ribC, Riboflavin biosynthesis protein in Clostridioides difficile

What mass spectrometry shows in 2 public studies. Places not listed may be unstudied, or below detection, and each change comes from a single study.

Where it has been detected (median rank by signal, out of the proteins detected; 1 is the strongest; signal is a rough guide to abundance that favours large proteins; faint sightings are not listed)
cultured cells (Clostridioides difficile with Agathobacter rectalis) — no. 990 of 1700 (1 study)
cultured cells — no. 1000 of 1700 (2 studies, 810 to 1300)

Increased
Clostridioides difficile 630 grown anaerobically in mGAM medium | co-culture with Agathobacter rectalis vs mono-culture | 1.6-fold (n=4)